## Hdhd3 Haloacid dehalogenase-like hydrolase domain-containing protein 3 in Rattus norvegicus

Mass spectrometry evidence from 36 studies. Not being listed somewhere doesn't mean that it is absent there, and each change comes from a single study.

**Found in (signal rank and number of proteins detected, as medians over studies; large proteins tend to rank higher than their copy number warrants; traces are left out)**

liver | no. 520 of 3500 (8 studies, middle half 360 to 710)
primary hepatocytes | no. 440 of 2200 (1 study)
kidney tubules | no. 840 of 5900 (1 study)
glomerulus | no. 1500 of 6200 (1 study)
kidney | no. 1400 of 5100 (3 studies, 1400 to 1700)
ovary | no. 1200 of 2400 (1 study)
cochlea | no. 1300 of 2000 (1 study)
atrial cardiomyocytes | no. 2000 of 4400 (1 study)
hippocampus | no. 2500 of 6800 (4 studies, 2400 to 4600)
cerebellar white matter | no. 2300 of 4900 (1 study)
medial amygdala | no. 2400 of 4500 (1 study)
spinal cord | no. 3100 of 6700 (2 studies, 2700 to 3500)
cerebellum molecular layer | no. 2800 of 5100 (1 study)
frontal cortex | no. 2900 of 5800 (2 studies, 2100 to 3700)
medial prefrontal cortex | no. 2700 of 4500 (1 study)
bone marrow mesenchymal stromal cells | no. 3500 of 7300 (1 study)
left ventricle | no. 3000 of 5400 (1 study)
right atrium | no. 3200 of 5700 (1 study)
left atrium | no. 3200 of 5600 (1 study)
right ventricle | no. 3100 of 5300 (1 study)
heart | no. 2900 of 4600 (3 studies, 2400 to 4500)
lung | no. 4200 of 7600 (2 studies, 3300 to 5100)
neurointermediate lobe of pituitary | no. 4200 of 7400 (2 studies, 3800 to 4600)
testis | no. 3900 of 5600 (1 study)
INS-1E cells | no. 5300 of 10000 (1 study)
heart primordium | no. 5000 of 7200 (1 study)

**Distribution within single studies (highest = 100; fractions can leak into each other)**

kidney 100, lung 33, skeletal muscle 29, testis 25
fractions of INS-1E cells: membranes 100, whole 41, cytoplasm 12, nucleus 11

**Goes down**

pork protein diet vs casein diet — liver of male Sprague-Dawley rats — 1.7× (n=10)

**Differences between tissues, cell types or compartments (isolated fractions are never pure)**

brain vs liver — Rattus norvegicus — 6.9× lower (n=3)
cytoplasm vs total lysate — Rattus norvegicus INS-1E cells — 4.6× lower (n=3)
membrane fraction vs total lysate — Rattus norvegicus INS-1E cells — 1.9× higher (n=3)
kidney vs liver — Rattus norvegicus — 4.3× lower (n=3)
tubules vs glomeruli, after ex vivo perifusion — Rattus norvegicus — 3.3× higher (n=3)
lung vs kidney — Rattus norvegicus — 3.1× lower (n=4)
leg muscle vs kidney — Rattus norvegicus — 3.1× lower (n=4)
testis vs kidney — Rattus norvegicus — 3.8× lower (n=4)
testis vs liver — Rattus norvegicus — 9.9× lower (n=3)